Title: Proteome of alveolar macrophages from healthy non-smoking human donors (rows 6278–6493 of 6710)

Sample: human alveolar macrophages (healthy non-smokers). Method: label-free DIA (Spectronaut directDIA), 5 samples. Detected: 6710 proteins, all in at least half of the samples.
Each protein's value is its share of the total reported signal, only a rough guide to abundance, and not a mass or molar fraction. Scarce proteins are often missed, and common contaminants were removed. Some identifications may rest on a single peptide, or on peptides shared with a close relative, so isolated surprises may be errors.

6278. DSN1 – Kinetochore-associated protein DSN1 homolog | 0.24 ppm
6279. GNPNAT1 – Glucosamine 6-phosphate N-acetyltransferase | 0.24 ppm, detected in 4 of 5
6280. RNF214 – RING finger protein 214 | 0.24 ppm
6281. NHSL3 – NHS-like protein 3 | 0.24 ppm
6282. CEP120 – Centrosomal protein of 120 kDa | 0.24 ppm
6283. TTI2 – TELO2-interacting protein 2 | 0.24 ppm
6284. HMGXB4 – HMG domain-containing protein 4 | 0.24 ppm
6285. CTDSPL2 – CTD small phosphatase-like protein 2 | 0.24 ppm
6286. CDK17 – Cyclin-dependent kinase 17 | 0.24 ppm, detected in 4 of 5
6287. COL8A2 – Collagen alpha-2(VIII) chain | 0.24 ppm, detected in 3 of 5
6288. STAC – SH3 and cysteine-rich domain-containing protein | 0.24 ppm
6289. REV1 – DNA repair protein REV1 | 0.24 ppm
6290. SLC38A2 – Sodium-coupled neutral amino acid symporter 2 | 0.24 ppm, detected in 4 of 5
6291. TAF7 – Transcription initiation factor TFIID subunit 7 | 0.24 ppm
6292. ZBED1 – E3 SUMO-protein ligase ZBED1 | 0.24 ppm
6293. TMEM86A – Lysoplasmalogenase TMEM86A | 0.24 ppm
6294. CDA – Cytidine deaminase | 0.24 ppm
6295. ZBTB2 – Zinc finger and BTB domain-containing protein 2 | 0.24 ppm
6296. S100A1 – Protein S100-A1 | 0.23 ppm
6297. MPZL1 – Myelin protein zero-like protein 1 | 0.23 ppm, detected in 3 of 5
6298. SIK3 – Serine/threonine-protein kinase SIK3 | 0.23 ppm
6299. C1orf174 – UPF0688 protein C1orf174 | 0.23 ppm
6300. SMARCAD1 – SWI/SNF-related matrix-associated actin-dependent regulator of chromatin subfamily A containing DEAD/H box 1 | 0.23 ppm
6301. CYBRD1 – Plasma membrane ascorbate-dependent reductase CYBRD1 | 0.23 ppm
6302. CCDC97 – Coiled-coil domain-containing protein 97 | 0.23 ppm
6303. FAM120B – Constitutive coactivator of peroxisome proliferator-activated receptor gamma | 0.23 ppm, detected in 3 of 5
6304. SUPT20H – Transcription factor SPT20 homolog | 0.23 ppm
6305. ICOSLG – ICOS ligand | 0.23 ppm
6306. TANGO6 – Transport and Golgi organization protein 6 homolog | 0.23 ppm
6307. TMEM161B – Transmembrane protein 161B | 0.23 ppm
6308. RAB25 – Ras-related protein Rab-25 | 0.23 ppm, detected in 4 of 5
6309. PVALB – Parvalbumin alpha | 0.23 ppm, detected in 3 of 5
6310. GLS2 – Glutaminase liver isoform, mitochondrial | 0.23 ppm
6311. DHX57 – Putative ATP-dependent RNA helicase DHX57 | 0.22 ppm
6312. SUCNR1 – Succinate receptor 1 | 0.22 ppm
6313. RICTOR – Rapamycin-insensitive companion of mTOR | 0.22 ppm
6314. SGF29 – SAGA-associated factor 29 | 0.22 ppm
6315. PMS2P11 – Putative postmeiotic segregation increased 2-like protein 11 | 0.22 ppm
6316. PLA2G7 – Platelet-activating factor acetylhydrolase | 0.22 ppm
6317. CD2 – T-cell surface antigen CD2 | 0.22 ppm
6318. PSCA – Prostate stem cell antigen | 0.22 ppm, detected in 3 of 5
6319. FMNL3 – Formin-like protein 3 | 0.22 ppm
6320. TPCN1 – Two pore channel protein 1 | 0.22 ppm, detected in 4 of 5
6321. SLC7A6 – Y+L amino acid transporter 2 | 0.22 ppm
6322. USP40 – Ubiquitin carboxyl-terminal hydrolase 40 | 0.21 ppm
6323. PNPLA4 – Patatin-like phospholipase domain-containing protein 4 | 0.21 ppm
6324. STRADA – STE20-related kinase adapter protein alpha | 0.21 ppm
6325. MAP3K20 – Mitogen-activated protein kinase kinase kinase 20 | 0.21 ppm, detected in 3 of 5
6326. SLC47A1 – Multidrug and toxin extrusion protein 1 | 0.21 ppm, detected in 3 of 5
6327. FBXO30 – F-box only protein 30 | 0.21 ppm
6328. RNASEH1 – Ribonuclease H1 | 0.21 ppm
6329. P2RY11 – P2Y purinoceptor 11 | 0.2 ppm, detected in 4 of 5
6330. SS18 – Protein SSXT | 0.2 ppm
6331. RELL1 – RELT-like protein 1 | 0.2 ppm, detected in 4 of 5
6332. GLRX2 – Glutaredoxin-2, mitochondrial | 0.2 ppm, detected in 4 of 5
6333. PRMT3 – Protein arginine N-methyltransferase 3 | 0.2 ppm
6334. APOA2 – Apolipoprotein A-II | 0.2 ppm, detected in 4 of 5
6335. IGFBP7 – Insulin-like growth factor-binding protein 7 | 0.2 ppm
6336. ATP8A2 – Phospholipid-transporting ATPase IB | 0.2 ppm
6337. ERCC1 – DNA excision repair protein ERCC-1 | 0.2 ppm
6338. B3GNT7 – UDP-GlcNAc:betaGal beta-1,3-N-acetylglucosaminyltransferase 7 | 0.2 ppm
6339. BBS7 – BBSome complex member BBS7 | 0.2 ppm
6340. RAB27B – Ras-related protein Rab-27B | 0.2 ppm
6341. GCFC2 – Intron Large complex component GCFC2 | 0.19 ppm
6342. SLC25A15 – Mitochondrial ornithine transporter 1 | 0.19 ppm, detected in 4 of 5
6343. ZNF598 – E3 ubiquitin-protein ligase ZNF598 | 0.19 ppm
6344. FER – Tyrosine-protein kinase Fer | 0.19 ppm
6345. CLEC4E – C-type lectin domain family 4 member E | 0.19 ppm, detected in 3 of 5
6346. TAF4 – Transcription initiation factor TFIID subunit 4 | 0.19 ppm, detected in 3 of 5
6347. HERPUD2 – Homocysteine-responsive endoplasmic reticulum-resident ubiquitin-like domain member 2 protein | 0.19 ppm
6348. URB2 – Unhealthy ribosome biogenesis protein 2 homolog | 0.19 ppm
6349. PTAFR – Platelet-activating factor receptor | 0.19 ppm, detected in 4 of 5
6350. SLC6A12 – Sodium- and chloride-dependent betaine transporter | 0.19 ppm
6351. ERAL1 – GTPase Era, mitochondrial | 0.19 ppm
6352. TMEM260 – Protein O-mannosyl-transferase TMEM260 | 0.19 ppm
6353. HPF1 – Histone PARylation factor 1 | 0.19 ppm
6354. HOMER3 – Homer protein homolog 3 | 0.19 ppm
6355. STK16 – Serine/threonine-protein kinase 16 | 0.18 ppm
6356. WDR6 – tRNA (34-2'-O)-methyltransferase regulator WDR6 | 0.18 ppm
6357. MST1/MST1L – Hepatocyte growth factor-like protein | 0.18 ppm
6358. CLEC7A – C-type lectin domain family 7 member A | 0.18 ppm
6359. TRPM7 – Transient receptor potential cation channel subfamily M member 7 | 0.18 ppm
6360. TAF6L – TAF6-like RNA polymerase II p300/CBP-associated factor-associated factor 65 kDa subunit 6L | 0.18 ppm
6361. SPATA7 – Spermatogenesis-associated protein 7 | 0.18 ppm, detected in 4 of 5
6362. CWC25 – Pre-mRNA-splicing factor CWC25 homolog | 0.18 ppm
6363. BBS2 – BBSome complex member BBS2 | 0.18 ppm
6364. EEPD1 – Endonuclease/exonuclease/phosphatase family domain-containing protein 1 | 0.18 ppm, detected in 4 of 5
6365. ODAD4 – Outer dynein arm-docking complex subunit 4 | 0.18 ppm, detected in 4 of 5
6366. NEPRO – Nucleolus and neural progenitor protein | 0.18 ppm
6367. PI4KB – Phosphatidylinositol 4-kinase beta | 0.18 ppm
6368. TSC22D2 – TSC22 domain family protein 2 | 0.18 ppm
6369. LENG1 – Leukocyte receptor cluster member 1 | 0.18 ppm
6370. SMG1 – Serine/threonine-protein kinase SMG1 | 0.18 ppm, detected in 4 of 5
6371. NDFIP1 – NEDD4 family-interacting protein 1 | 0.18 ppm
6372. METTL17 – Ribosome assembly protein METTL17, mitochondrial | 0.18 ppm, detected in 4 of 5
6373. CCNC – Cyclin-C | 0.18 ppm
6374. MARCKSL1 – MARCKS-related protein | 0.17 ppm, detected in 4 of 5
6375. PPM1H – Protein phosphatase 1H | 0.17 ppm, detected in 3 of 5
6376. UBR3 – E3 ubiquitin-protein ligase UBR3 | 0.17 ppm
6377. CDKN1B – Cyclin-dependent kinase inhibitor 1B | 0.17 ppm
6378. SIRT6 – NAD-dependent protein deacylase sirtuin-6 | 0.17 ppm
6379. NPRL2 – GATOR1 complex protein NPRL2 | 0.17 ppm
6380. ARHGAP5 – Rho GTPase-activating protein 5 | 0.17 ppm, detected in 4 of 5
6381. NSRP1 – Nuclear speckle splicing regulatory protein 1 | 0.17 ppm
6382. PRAG1 – Inactive tyrosine-protein kinase PRAG1 | 0.17 ppm
6383. REXO4 – RNA exonuclease 4 | 0.17 ppm, detected in 4 of 5
6384. MGP – Matrix Gla protein | 0.17 ppm, detected in 3 of 5
6385. DCUN1D5 – DCN1-like protein 5 | 0.17 ppm
6386. SUPT7L – STAGA complex 65 subunit gamma | 0.17 ppm
6387. GGACT – Gamma-glutamylaminecyclotransferase | 0.17 ppm, detected in 4 of 5
6388. RIF1 – Telomere-associated protein RIF1 | 0.17 ppm
6389. WDR89 – WD repeat-containing protein 89 | 0.17 ppm
6390. CMTR2 – Cap-specific mRNA (nucleoside-2'-O-)-methyltransferase 2 | 0.17 ppm
6391. CARNMT1 – Carnosine N-methyltransferase | 0.17 ppm
6392. NDST1 – Bifunctional heparan sulfate N-deacetylase/N-sulfotransferase 1 | 0.17 ppm
6393. VEZT – Vezatin | 0.17 ppm
6394. CSF1R – Macrophage colony-stimulating factor 1 receptor | 0.17 ppm, detected in 4 of 5
6395. SH3BP5 – SH3 domain-binding protein 5 | 0.17 ppm
6396. FBXL15 – F-box/LRR-repeat protein 15 | 0.17 ppm, detected in 4 of 5
6397. UAP1 – UDP-N-acetylhexosamine pyrophosphorylase | 0.16 ppm
6398. SPP2 – Secreted phosphoprotein 24 | 0.16 ppm, detected in 3 of 5
6399. MED8 – Mediator of RNA polymerase II transcription subunit 8 | 0.16 ppm
6400. TLR5 – Toll-like receptor 5 | 0.16 ppm
6401. PHF21A – PHD finger protein 21A | 0.16 ppm
6402. CD48 – CD48 antigen | 0.16 ppm, detected in 3 of 5
6403. ZNF148 – Zinc finger protein 148 | 0.16 ppm
6404. ALOX12 – Polyunsaturated fatty acid lipoxygenase ALOX12 | 0.16 ppm, detected in 3 of 5
6405. PCNX3 – Pecanex-like protein 3 | 0.16 ppm, detected in 4 of 5
6406. H2BC5 – Histone H2B type 1-D | 0.16 ppm
6407. TSPAN33 – Tetraspanin-33 | 0.16 ppm, detected in 3 of 5
6408. FBXL18 – F-box/LRR-repeat protein 18 | 0.16 ppm
6409. ZNF385A – Zinc finger protein 385A | 0.16 ppm
6410. PLEK2 – Pleckstrin-2 | 0.16 ppm, detected in 3 of 5
6411. SDC4 – Syndecan-4 | 0.16 ppm
6412. TMEM14DP/TMEM14B – Transmembrane protein 14DP | 0.16 ppm
6413. TGFBR2 – TGF-beta receptor type-2 | 0.16 ppm
6414. ELF1 – ETS-related transcription factor Elf-1 | 0.16 ppm
6415. CDC42EP4 – Cdc42 effector protein 4 | 0.16 ppm
6416. CCDC59 – Thyroid transcription factor 1-associated protein 26 | 0.16 ppm, detected in 4 of 5
6417. ATF6B – Cyclic AMP-dependent transcription factor ATF-6 beta | 0.16 ppm
6418. TRAF2 – TNF receptor-associated factor 2 | 0.16 ppm
6419. SRFBP1 – Serum response factor-binding protein 1 | 0.16 ppm
6420. PRIM2 – DNA primase large subunit | 0.16 ppm, detected in 3 of 5
6421. RASSF2 – Ras association domain-containing protein 2 | 0.15 ppm, detected in 3 of 5
6422. MDFIC – MyoD family inhibitor domain-containing protein | 0.15 ppm, detected in 3 of 5
6423. CTNS – Cystinosin | 0.15 ppm
6424. DPH2 – 2-(3-amino-3-carboxypropyl)histidine synthase subunit 2 | 0.15 ppm
6425. ANG – Angiogenin | 0.15 ppm, detected in 3 of 5
6426. CRYAB – Alpha-crystallin B chain | 0.15 ppm, detected in 3 of 5
6427. TRAF3IP1 – TRAF3-interacting protein 1 | 0.15 ppm
6428. RIC1 – Guanine nucleotide exchange factor subunit RIC1 | 0.15 ppm
6429. C1S – Complement C1s subcomponent | 0.15 ppm, detected in 4 of 5
6430. CAMSAP2 – Calmodulin-regulated spectrin-associated protein 2 | 0.15 ppm
6431. CCND3 – G1/S-specific cyclin-D3 | 0.15 ppm
6432. CTRB1/CTRB2 – Chymotrypsinogen B | 0.15 ppm, detected in 3 of 5
6433. TACC3 – Transforming acidic coiled-coil-containing protein 3 | 0.15 ppm
6434. EPB41L4B/EPB41L5 – Band 4.1-like protein 4B | 0.15 ppm
6435. FAM219B – Protein FAM219B | 0.15 ppm, detected in 4 of 5
6436. ELOA2 – Elongin-A2 | 0.15 ppm
6437. CD300LB – CMRF35-like molecule 7 | 0.14 ppm, detected in 3 of 5
6438. PLS1 – Plastin-1 | 0.14 ppm
6439. PRB3 – Basic salivary proline-rich protein 3 | 0.14 ppm
6440. ABCA3 – Phospholipid-transporting ATPase ABCA3 | 0.14 ppm, detected in 4 of 5
6441. E2F4 – Transcription factor E2F4 | 0.14 ppm
6442. NCAPG2 – Condensin-2 complex subunit G2 | 0.14 ppm, detected in 4 of 5
6443. PPDPF – Pancreatic progenitor cell differentiation and proliferation factor | 0.14 ppm
6444. ZER1 – Protein zer-1 homolog | 0.14 ppm, detected in 4 of 5
6445. IFT56 – Intraflagellar transport protein 56 | 0.14 ppm
6446. KLF16 – Krueppel-like factor 16 | 0.14 ppm
6447. AVEN – Cell death regulator Aven | 0.14 ppm
6448. RAD17 – Cell cycle checkpoint protein RAD17 | 0.14 ppm
6449. IBTK – Inhibitor of Bruton tyrosine kinase | 0.14 ppm
6450. DAAM1 – Disheveled-associated activator of morphogenesis 1 | 0.14 ppm, detected in 3 of 5
6451. TRIM32 – E3 ubiquitin-protein ligase TRIM32 | 0.14 ppm
6452. SYTL5 – Synaptotagmin-like protein 5 | 0.13 ppm
6453. CDK2 – Cyclin-dependent kinase 2 | 0.13 ppm
6454. GGT7 – Glutathione hydrolase 7 | 0.13 ppm
6455. EIF4EBP1 – Eukaryotic translation initiation factor 4E-binding protein 1 | 0.13 ppm
6456. FKBP14 – Peptidyl-prolyl cis-trans isomerase FKBP14 | 0.13 ppm, detected in 3 of 5
6457. CDC123 – Translation initiation factor eIF2 assembly protein | 0.13 ppm, detected in 4 of 5
6458. SCGB1A1 – Uteroglobin | 0.13 ppm, detected in 3 of 5
6459. CFAP77 – Cilia- and flagella-associated protein 77 | 0.13 ppm
6460. RAD9A – Cell cycle checkpoint control protein RAD9A | 0.13 ppm
6461. TAFAZZIN – Tafazzin | 0.13 ppm
6462. GP1BA – Platelet glycoprotein Ib alpha chain | 0.13 ppm
6463. MRC2 – C-type mannose receptor 2 | 0.13 ppm
6464. C19orf53 – Leydig cell tumor 10 kDa protein homolog | 0.13 ppm
6465. SMIM13 – Small integral membrane protein 13 | 0.13 ppm
6466. NRDE2 – Nuclear exosome regulator NRDE2 | 0.13 ppm
6467. ARAP2 – Arf-GAP with Rho-GAP domain, ANK repeat and PH domain-containing protein 2 | 0.13 ppm
6468. PANX1 – Pannexin-1 | 0.13 ppm
6469. UNC50 – Protein unc-50 homolog | 0.13 ppm
6470. CCDC9B – Coiled-coil domain-containing protein 9B | 0.13 ppm
6471. CCP110 – Centriolar coiled-coil protein of 110 kDa | 0.13 ppm
6472. RGS12 – Regulator of G-protein signaling 12 | 0.13 ppm
6473. OARD1 – ADP-ribose glycohydrolase OARD1 | 0.13 ppm
6474. ZDHHC17 – Palmitoyltransferase ZDHHC17 | 0.13 ppm
6475. SMIM8 – Small integral membrane protein 8 | 0.13 ppm, detected in 4 of 5
6476. TTC17 – Tetratricopeptide repeat protein 17 | 0.13 ppm
6477. IMMP2L – Mitochondrial inner membrane protease subunit 2 | 0.13 ppm, detected in 4 of 5
6478. CHKB – Choline/ethanolamine kinase | 0.13 ppm
6479. FAM3D – Protein FAM3D | 0.13 ppm, detected in 4 of 5
6480. AREL1 – Apoptosis-resistant E3 ubiquitin protein ligase 1 | 0.13 ppm
6481. MFAP4 – Microfibril-associated glycoprotein 4 | 0.12 ppm
6482. MEN1 – Menin | 0.12 ppm, detected in 4 of 5
6483. ELOF1 – Transcription elongation factor 1 homolog | 0.12 ppm, detected in 4 of 5
6484. DDX55 – ATP-dependent RNA helicase DDX55 | 0.12 ppm
6485. WDR19 – WD repeat-containing protein 19 | 0.12 ppm
6486. ING1 – Inhibitor of growth protein 1 | 0.12 ppm
6487. FMOD – Fibromodulin | 0.12 ppm
6488. DHX40 – Probable ATP-dependent RNA helicase DHX40 | 0.12 ppm
6489. FAM241A – Uncharacterized protein FAM241A | 0.12 ppm
6490. TNFAIP8L1 – Tumor necrosis factor alpha-induced protein 8-like protein 1 | 0.12 ppm, detected in 3 of 5
6491. TNFRSF10A – Tumor necrosis factor receptor superfamily member 10A | 0.12 ppm, detected in 3 of 5
6492. GGTA1 – Inactive N-acetyllactosaminide alpha-1,3-galactosyltransferase | 0.12 ppm
6493. GLMN – Glomulin | 0.12 ppm, detected in 3 of 5